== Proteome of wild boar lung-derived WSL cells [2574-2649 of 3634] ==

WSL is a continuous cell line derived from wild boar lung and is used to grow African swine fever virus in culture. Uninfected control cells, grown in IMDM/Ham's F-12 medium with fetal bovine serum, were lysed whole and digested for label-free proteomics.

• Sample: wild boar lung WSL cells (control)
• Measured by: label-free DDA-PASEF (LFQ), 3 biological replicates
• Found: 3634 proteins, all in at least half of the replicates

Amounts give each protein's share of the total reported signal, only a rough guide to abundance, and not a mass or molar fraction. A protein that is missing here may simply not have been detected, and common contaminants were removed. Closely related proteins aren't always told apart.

{"rank": 2574, "gene_or_accession": "ENSSSCP00000070318", "description": "ENSSSCG00000013347 protein arginine methyltransferase 3 - VGNC Symbol VGNC:91821", "amount (ppm)": 49, "detected_in": "3/3"}
{"rank": 2575, "gene_or_accession": "ENSSSCP00000045013", "description": "ENSSSCG00000010699 arginyltransferase 1 - VGNC Symbol VGNC:85604", "amount (ppm)": 49, "detected_in": "3/3"}
{"rank": 2576, "gene_or_accession": "ENSSSCP00000039142", "description": "ENSSSCG00000015244 amyloid beta like protein 2 - VGNC Symbol VGNC:85414", "amount (ppm)": 49, "detected_in": "3/3"}
{"rank": 2577, "gene_or_accession": "ENSSSCP00000018832", "description": "ENSSSCG00000017773 SPT6 homolog histone chaperone and transcription elongation factor - VGNC Symbol VGNC:93626", "amount (ppm)": 49, "detected_in": "3/3"}
{"rank": 2578, "gene_or_accession": "ENSSSCP00000010767", "description": "ENSSSCG00000010094 synaptosome associated protein 29 - VGNC Symbol VGNC:93278", "amount (ppm)": 48, "detected_in": "3/3"}
{"rank": 2579, "gene_or_accession": "ENSSSCP00000011259", "description": "ENSSSCG00000010569 O-GlcNAcase - VGNC Symbol VGNC:96756", "amount (ppm)": 48, "detected_in": "3/3"}
{"rank": 2580, "gene_or_accession": "ENSSSCP00000035065", "description": "ENSSSCG00000034159 SNAP associated protein - VGNC Symbol VGNC:93284", "amount (ppm)": 48, "detected_in": "3/3"}
{"rank": 2581, "gene_or_accession": "ENSSSCP00000029513", "description": "ENSSSCG00000012558 dynein axonemal assembly factor 6 - VGNC Symbol VGNC:87365", "amount (ppm)": 48, "detected_in": "3/3"}
{"rank": 2582, "gene_or_accession": "ENSSSCP00000035196", "description": "ENSSSCG00000032220 CCR4-NOT transcription complex subunit 10 - VGNC Symbol VGNC:86832", "amount (ppm)": 48, "detected_in": "3/3"}
{"rank": 2583, "gene_or_accession": "ENSSSCP00000039031", "description": "ENSSSCG00000038254 protein activator of interferon induced protein kinase EIF2AK2 - VGNC Symbol VGNC:96505", "amount (ppm)": 48, "detected_in": "3/3"}
{"rank": 2584, "gene_or_accession": "ENSSSCP00000067534", "description": "ENSSSCG00000014387 diaphanous related formin 1 - VGNC Symbol VGNC:99632", "amount (ppm)": 48, "detected_in": "3/3"}
{"rank": 2585, "gene_or_accession": "ENSSSCP00000058534", "description": "ENSSSCG00000040954 cleavage stimulation factor subunit 3 - VGNC Symbol VGNC:87052", "amount (ppm)": 48, "detected_in": "3/3"}
{"rank": 2586, "gene_or_accession": "ENSSSCP00000012836", "description": "ENSSSCG00000012056 chromatin assembly factor 1 subunit B - VGNC Symbol VGNC:86624", "amount (ppm)": 48, "detected_in": "3/3"}
{"rank": 2587, "gene_or_accession": "ENSSSCP00000006937", "description": "ENSSSCG00000006507 death associated protein 3 - VGNC Symbol VGNC:87156", "amount (ppm)": 48, "detected_in": "3/3"}
{"rank": 2588, "gene_or_accession": "ENSSSCP00000050555", "description": "ENSSSCG00000008697 huntingtin - VGNC Symbol VGNC:89006", "amount (ppm)": 48, "detected_in": "3/3"}
{"rank": 2589, "gene_or_accession": "ENSSSCP00000048340", "description": "ENSSSCG00000020873 synaptogyrin 1 - VGNC Symbol VGNC:93665", "amount (ppm)": 48, "detected_in": "2/3"}
{"rank": 2590, "gene_or_accession": "ENSSSCP00000025386", "description": "ENSSSCG00000026333 gametocyte specific factor 1 - VGNC Symbol VGNC:88746", "amount (ppm)": 48, "detected_in": "3/3"}
{"rank": 2591, "gene_or_accession": "ENSSSCP00000017474", "description": "ENSSSCG00000016492 acylglycerol kinase - VGNC Symbol VGNC:85180", "amount (ppm)": 48, "detected_in": "3/3"}
{"rank": 2592, "gene_or_accession": "ENSSSCP00000018831", "description": "ENSSSCG00000017772 stromal cell derived factor 2 - VGNC Symbol VGNC:98306", "amount (ppm)": 48, "detected_in": "3/3"}
{"rank": 2593, "gene_or_accession": "ENSSSCP00000034738", "description": "ENSSSCG00000040816 nucleolar protein 7 - VGNC Symbol VGNC:90815", "amount (ppm)": 48, "detected_in": "3/3"}
{"rank": 2594, "gene_or_accession": "ENSSSCP00000000049", "description": "ENSSSCG00000000045 NADH:ubiquinone oxidoreductase subunit A6 - VGNC Symbol VGNC:90637", "amount (ppm)": 48, "detected_in": "3/3"}
{"rank": 2595, "gene_or_accession": "ENSSSCP00000030284", "description": "ENSSSCG00000011795 insulin like growth factor 2 mRNA binding protein 2 - VGNC Symbol VGNC:89055", "amount (ppm)": 48, "detected_in": "3/3"}
{"rank": 2596, "gene_or_accession": "ENSSSCP00000000794", "description": "ENSSSCG00000000746 WASH complex subunit 1 - NCBI gene (formerly Entrezgene) 100512536", "amount (ppm)": 48, "detected_in": "3/3"}
{"rank": 2597, "gene_or_accession": "ENSSSCP00000060307", "description": "ENSSSCG00000000144 thioredoxin 2 - VGNC Symbol VGNC:94602", "amount (ppm)": 48, "detected_in": "3/3"}
{"rank": 2598, "gene_or_accession": "ENSSSCP00000039344", "description": "ENSSSCG00000032488 zinc binding alcohol dehydrogenase domain containing 2 - VGNC Symbol VGNC:95049", "amount (ppm)": 48, "detected_in": "3/3"}
{"rank": 2599, "gene_or_accession": "ENSSSCP00000013708", "description": "ENSSSCG00000028501 aldehyde dehydrogenase 3 family member B1 - NCBI gene (formerly Entrezgene) 100739347", "amount (ppm)": 48, "detected_in": "3/3"}
{"rank": 2600, "gene_or_accession": "ENSSSCP00000057656", "description": "ENSSSCG00000005970 squalene epoxidase - VGNC Symbol VGNC:93444", "amount (ppm)": 48, "detected_in": "3/3"}
{"rank": 2601, "gene_or_accession": "ENSSSCP00000017137", "description": "ENSSSCG00000016177 X-ray repair cross complementing 5 - VGNC Symbol VGNC:95570", "amount (ppm)": 48, "detected_in": "3/3"}
{"rank": 2602, "gene_or_accession": "ENSSSCP00000032706", "description": "ENSSSCG00000004969 kinesin family member 23 - VGNC Symbol VGNC:103113", "amount (ppm)": 48, "detected_in": "3/3"}
{"rank": 2603, "gene_or_accession": "ENSSSCP00000074149", "description": "ENSSSCG00000027629 CDP-diacylglycerol--inositol 3-phosphatidyltransferase - VGNC Symbol VGNC:86494", "amount (ppm)": 48, "detected_in": "3/3"}
{"rank": 2604, "gene_or_accession": "ENSSSCP00000041421", "description": "ENSSSCG00000022168 amyloid beta protein binding family B member 2 - VGNC Symbol VGNC:85403", "amount (ppm)": 48, "detected_in": "3/3"}
{"rank": 2605, "gene_or_accession": "ENSSSCP00000022340", "description": "ENSSSCG00000023331 ubiquitin like 5 - NCBI gene (formerly Entrezgene) 100513004", "amount (ppm)": 48, "detected_in": "3/3"}
{"rank": 2606, "gene_or_accession": "ENSSSCP00000052677", "description": "ENSSSCG00000021129 phosphofructokinase muscle - VGNC Symbol VGNC:91338", "amount (ppm)": 48, "detected_in": "3/3"}
{"rank": 2607, "gene_or_accession": "ENSSSCP00000040481", "description": "ENSSSCG00000003531 lysine demethylase 1A - VGNC Symbol VGNC:89408", "amount (ppm)": 48, "detected_in": "3/3"}
{"rank": 2608, "gene_or_accession": "ENSSSCP00000073009", "description": "ENSSSCG00000031077 karyopherin subunit alpha 4 - VGNC Symbol VGNC:89563", "amount (ppm)": 48, "detected_in": "3/3"}
{"rank": 2609, "gene_or_accession": "ENSSSCP00000071750", "description": "ENSSSCG00000032235 ADP ribosylation factor GTPase activating protein 1 - VGNC Symbol VGNC:95671", "amount (ppm)": 48, "detected_in": "3/3"}
{"rank": 2610, "gene_or_accession": "ENSSSCP00000031136", "description": "ENSSSCG00000008368 UDP-glucose pyrophosphorylase 2 - VGNC Symbol VGNC:98400", "amount (ppm)": 47, "detected_in": "3/3"}
{"rank": 2611, "gene_or_accession": "ENSSSCP00000048378", "description": "ENSSSCG00000034178 allograft inflammatory factor 1 like - VGNC Symbol VGNC:103022", "amount (ppm)": 47, "detected_in": "3/3"}
{"rank": 2612, "gene_or_accession": "ENSSSCP00000025535", "description": "ENSSSCG00000024242 mitochondrial ribosomal protein L54 - VGNC Symbol VGNC:90376", "amount (ppm)": 47, "detected_in": "3/3"}
{"rank": 2613, "gene_or_accession": "ENSSSCP00000050801", "description": "ENSSSCG00000009142 SEC24 homolog B COPII coat complex component - VGNC Symbol VGNC:92677", "amount (ppm)": 47, "detected_in": "3/3"}
{"rank": 2614, "gene_or_accession": "ENSSSCP00000035461", "description": "ENSSSCG00000013884 microtubule associated protein 1S - VGNC Symbol VGNC:89980", "amount (ppm)": 47, "detected_in": "3/3"}
{"rank": 2615, "gene_or_accession": "ENSSSCP00000073741", "description": "ENSSSCG00000001008 biphenyl hydrolase like - VGNC Symbol VGNC:85864", "amount (ppm)": 47, "detected_in": "3/3"}
{"rank": 2616, "gene_or_accession": "ENSSSCP00000044567", "description": "ENSSSCG00000014280 of 2 Hsap:RAD50 double strand break repair protein - HGNC:9816", "amount (ppm)": 47, "detected_in": "3/3"}
{"rank": 2617, "gene_or_accession": "ENSSSCP00000038189", "description": "ENSSSCG00000040086 YTH N6-methyladenosine RNA binding protein 1 - VGNC Symbol VGNC:95681", "amount (ppm)": 47, "detected_in": "3/3"}
{"rank": 2618, "gene_or_accession": "ENSSSCP00000002576", "description": "ENSSSCG00000002377 eukaryotic translation initiation factor 2B subunit beta - VGNC Symbol VGNC:87610", "amount (ppm)": 47, "detected_in": "3/3"}
{"rank": 2619, "gene_or_accession": "ENSSSCP00000064003", "description": "ENSSSCG00000001780 fumarylacetoacetate hydrolase - VGNC Symbol VGNC:87881", "amount (ppm)": 47, "detected_in": "3/3"}
{"rank": 2620, "gene_or_accession": "ENSSSCP00000052996", "description": "ENSSSCG00000031580 LLP homolog long-term synaptic facilitation factor - VGNC Symbol VGNC:103297", "amount (ppm)": 47, "detected_in": "3/3"}
{"rank": 2621, "gene_or_accession": "ENSSSCP00000040665", "description": "ENSSSCG00000031991 glutaredoxin 2 - VGNC Symbol VGNC:95730", "amount (ppm)": 47, "detected_in": "3/3"}
{"rank": 2622, "gene_or_accession": "ENSSSCP00000068570", "description": "ENSSSCG00000004774 isovaleryl-CoA dehydrogenase - VGNC Symbol VGNC:98055", "amount (ppm)": 47, "detected_in": "3/3"}
{"rank": 2623, "gene_or_accession": "ENSSSCP00000071786", "description": "ENSSSCG00000005477 FKBP prolyl isomerase family member 15 - VGNC Symbol VGNC:88145", "amount (ppm)": 47, "detected_in": "3/3"}
{"rank": 2624, "gene_or_accession": "ENSSSCP00000070909", "description": "ENSSSCG00000032015 SH3 domain binding glutamate rich protein like 2 - VGNC Symbol VGNC:92816", "amount (ppm)": 47, "detected_in": "3/3"}
{"rank": 2625, "gene_or_accession": "ENSSSCP00000009999", "description": "ENSSSCG00000009369 component of oligomeric golgi complex 6 - VGNC Symbol VGNC:86858", "amount (ppm)": 47, "detected_in": "3/3"}
{"rank": 2626, "gene_or_accession": "ENSSSCP00000025894", "description": "ENSSSCG00000025701 NCK adaptor protein 1 - VGNC Symbol VGNC:90609", "amount (ppm)": 47, "detected_in": "3/3"}
{"rank": 2627, "gene_or_accession": "ENSSSCP00000031111", "description": "ENSSSCG00000015955 integrin subunit alpha 6 - VGNC Symbol VGNC:96378", "amount (ppm)": 47, "detected_in": "3/3"}
{"rank": 2628, "gene_or_accession": "ENSSSCP00000007552", "description": "ENSSSCG00000007089 mitochondrial genome maintenance exonuclease 1 - HGNC:16205", "amount (ppm)": 47, "detected_in": "3/3"}
{"rank": 2629, "gene_or_accession": "DPM1", "description": "Dolichol-phosphate mannosyltransferase subunit 1", "amount (ppm)": 47, "detected_in": "3/3"}
{"rank": 2630, "gene_or_accession": "ENSSSCP00000042225", "description": "ENSSSCG00000001900 C-terminal Src kinase - VGNC Symbol VGNC:87037", "amount (ppm)": 47, "detected_in": "3/3"}
{"rank": 2631, "gene_or_accession": "ENSSSCP00000002927", "description": "ENSSSCG00000002712 lactate dehydrogenase D - VGNC Symbol VGNC:89670", "amount (ppm)": 47, "detected_in": "3/3"}
{"rank": 2632, "gene_or_accession": "ENSSSCP00000053780", "description": "ENSSSCG00000040727 ASPSCR1 tether for SLC2A4 UBX domain containing - VGNC Symbol VGNC:85588", "amount (ppm)": 47, "detected_in": "3/3"}
{"rank": 2633, "gene_or_accession": "ENSSSCP00000016521", "description": "ENSSSCG00000015582 protein tyrosine phosphatase non-receptor type 14 - VGNC Symbol VGNC:91975", "amount (ppm)": 46, "detected_in": "3/3"}
{"rank": 2634, "gene_or_accession": "ENSSSCP00000021940", "description": "ENSSSCG00000001924 Bardet-Biedl syndrome 4 - NCBI gene (formerly Entrezgene) 100513212", "amount (ppm)": 46, "detected_in": "3/3"}
{"rank": 2635, "gene_or_accession": "ENSSSCP00000074085", "description": "ENSSSCG00000035193 mitochondrial ribosomal protein S23 - VGNC Symbol VGNC:90389", "amount (ppm)": 46, "detected_in": "3/3"}
{"rank": 2636, "gene_or_accession": "ENSSSCP00000065200", "description": "ENSSSCG00000038639 target of myb1 like 2 membrane trafficking protein - VGNC Symbol VGNC:94303", "amount (ppm)": 46, "detected_in": "3/3"}
{"rank": 2637, "gene_or_accession": "ENSSSCP00000018296", "description": "ENSSSCG00000017268 protein kinase C alpha - VGNC Symbol VGNC:99028", "amount (ppm)": 46, "detected_in": "3/3"}
{"rank": 2638, "gene_or_accession": "ENSSSCP00000048575", "description": "ENSSSCG00000036411 acyl-CoA thioesterase 13 - VGNC Symbol VGNC:85018", "amount (ppm)": 46, "detected_in": "3/3"}
{"rank": 2639, "gene_or_accession": "ENSSSCP00000054403", "description": "ENSSSCG00000038708 of 2 Hsap:methenyltetrahydrofolate synthetase - HGNC:7437", "amount (ppm)": 46, "detected_in": "3/3"}
{"rank": 2640, "gene_or_accession": "ENSSSCP00000016876", "description": "ENSSSCG00000015924 SPC25 component of NDC80 kinetochore complex - VGNC Symbol VGNC:96028", "amount (ppm)": 46, "detected_in": "3/3"}
{"rank": 2641, "gene_or_accession": "ENSSSCP00000036775", "description": "ENSSSCG00000014016 sequestosome 1 - VGNC Symbol VGNC:93445", "amount (ppm)": 46, "detected_in": "3/3"}
{"rank": 2642, "gene_or_accession": "ENSSSCP00000068955", "description": "ENSSSCG00000008979 nucleoporin 54 - VGNC Symbol VGNC:98950", "amount (ppm)": 46, "detected_in": "3/3"}
{"rank": 2643, "gene_or_accession": "ENSSSCP00000004892", "description": "ENSSSCG00000004538 WD repeat domain 7 - VGNC Symbol VGNC:94936", "amount (ppm)": 46, "detected_in": "3/3"}
{"rank": 2644, "gene_or_accession": "ENSSSCP00000019946", "description": "ENSSSCG00000029799 zinc finger and BTB domain containing 8 opposite strand - VGNC Symbol VGNC:98740", "amount (ppm)": 46, "detected_in": "3/3"}
{"rank": 2645, "gene_or_accession": "ENSSSCP00000040165", "description": "ENSSSCG00000039336 G protein subunit alpha 13 - VGNC Symbol VGNC:98997", "amount (ppm)": 46, "detected_in": "3/3"}
{"rank": 2646, "gene_or_accession": "ENSSSCP00000008464", "description": "ENSSSCG00000007927 periplakin - VGNC Symbol VGNC:91702", "amount (ppm)": 46, "detected_in": "3/3"}
{"rank": 2647, "gene_or_accession": "ENSSSCP00000014054", "description": "ENSSSCG00000013226 protein tyrosine phosphatase mitochondrial 1 - VGNC Symbol VGNC:91971", "amount (ppm)": 46, "detected_in": "3/3"}
{"rank": 2648, "gene_or_accession": "ENSSSCP00000005998", "description": "ENSSSCG00000005599 Rab9 effector protein with kelch motifs - VGNC Symbol VGNC:92045", "amount (ppm)": 46, "detected_in": "3/3"}
{"rank": 2649, "gene_or_accession": "ENSSSCP00000014137", "description": "ENSSSCG00000013304 N-acetyltransferase 10 - VGNC Symbol VGNC:90585", "amount (ppm)": 46, "detected_in": "3/3"}